Title: Pseudomonas putida pta – Phosphate acetyltransferase

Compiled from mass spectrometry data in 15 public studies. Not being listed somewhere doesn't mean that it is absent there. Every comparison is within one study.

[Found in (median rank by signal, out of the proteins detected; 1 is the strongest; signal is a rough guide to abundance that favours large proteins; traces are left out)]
- cultured cells	rank 1000 of 2000 (14 studies, middle half 940 to 1100)

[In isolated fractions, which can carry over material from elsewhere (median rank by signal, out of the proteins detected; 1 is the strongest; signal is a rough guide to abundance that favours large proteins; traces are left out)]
- cultured cells, membranes	rank 500 of 2400 (1 study)

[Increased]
- 2-aminoethylphosphonate as sole phosphorus source vs low phosphate — membrane-enriched fraction of cultured Pseudomonas putida BIRD-1 ΔaepXVW mutant cells — 2.5× (n=3)
- CRISPRi PP_0812+PP_0813+PP_0814 vs control strain — Pseudomonas putida KT2440 CRISPRi strains engineered for isoprenol production — 1.6× (n=3)

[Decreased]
- 2 g/L isoprenol vs glucose — Pseudomonas putida KT2440 wild-type cells carrying plasmid pTE518 — 2.6× (n=2)
- 48 h vs 8 h in deepwell plates — Pseudomonas putida KT2440 engineered strain 2595 — 1.7× (n=3)
- CRISPRi of PP_0226, PP_2339, PP_3365 vs control strain — Pseudomonas putida KT2440 cultures — 5.2× (n=3)